## Rattus norvegicus Hn1l, HN1-like protein

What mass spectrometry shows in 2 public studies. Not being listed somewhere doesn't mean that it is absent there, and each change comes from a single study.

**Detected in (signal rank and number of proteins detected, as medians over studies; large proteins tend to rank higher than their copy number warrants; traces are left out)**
- Sertoli cells  #2000 of 4400 (1 study)
- spermatocytes  #1900 of 4300 (1 study)
- spermatids  #2300 of 4200 (1 study)

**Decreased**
- 3 days of differentiation vs undifferentiated myoblasts [membrane-enriched fraction of rat L6 myoblast cell line differentiated into myotubes]: 1.4-fold (n=3)
- 7-day myotubes vs undifferentiated myoblasts [membrane-enriched fraction of rat L6 myoblast cell line differentiated into myotubes]: 1.8-fold (n=3)